== Phosphotransferase (LOC100796995) in Glycine max ==

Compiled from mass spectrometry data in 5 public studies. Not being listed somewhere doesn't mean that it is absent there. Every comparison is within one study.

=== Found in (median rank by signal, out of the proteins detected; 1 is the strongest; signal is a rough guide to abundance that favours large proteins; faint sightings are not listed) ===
* leaf: #1500 of 7200 (1 study)
* alternative protein food: #1300 of 4300 (1 study)
* root: #1700 of 5500 (1 study)
* tofu: #900 of 1300 (1 study)
* seed: #1900 of 3500 (1 study)